# HTH gntR-type domain-containing protein (SAOUHSC_01254), Staphylococcus aureus

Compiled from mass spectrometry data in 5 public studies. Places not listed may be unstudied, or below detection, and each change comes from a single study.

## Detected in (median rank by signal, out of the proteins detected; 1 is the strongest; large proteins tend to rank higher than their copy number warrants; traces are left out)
* cultured cells: no. 820 of 1600 (4 studies, 720 to 920)

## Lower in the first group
* monensin-resistant mutant 1 vs susceptible parent strain — Staphylococcus aureus USA300 JE2 strains grown in Mueller-Hinton broth — 1.5x (n=2)
* monensin-resistant mutant 2 vs susceptible parent strain — Staphylococcus aureus USA300 JE2 strains grown in Mueller-Hinton broth — 1.6x (n=2)
* monensin-resistant mutant 3 vs susceptible parent strain — Staphylococcus aureus USA300 JE2 strains grown in Mueller-Hinton broth — 1.4x (n=2)
* monensin-resistant mutant 4 vs susceptible parent strain — Staphylococcus aureus USA300 JE2 strains grown in Mueller-Hinton broth — 1.6x (n=2)